**Drosophila melanogaster mim Missing-in-metastasis, isoform F**

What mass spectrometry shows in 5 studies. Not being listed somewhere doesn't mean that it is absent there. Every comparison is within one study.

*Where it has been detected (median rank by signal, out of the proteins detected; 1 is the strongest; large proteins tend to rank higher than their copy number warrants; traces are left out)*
- head — rank 3800 of 5800 (2 studies, 3500 to 4100)
- prepupa — rank 4200 of 6900 (1 study)

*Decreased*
- dissected guts of adult male Drosophila melanogaster | P. entomophila infection (6 h) vs uninfected | 1.5× (n=5)
- dissected guts of adult male Drosophila melanogaster | P. entomophila infection (16 h) vs uninfected | 1.5× (n=5)
- dissected guts of adult female Drosophila melanogaster | P. entomophila infection (16 h) vs uninfected | 2× (n=5)

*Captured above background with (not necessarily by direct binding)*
- anti-GFP pull-downs from salivary glands of third instar Drosophila melanogaster larvae | MIM-Emerald pull-down vs yw control pull-down | 2000× (n=4)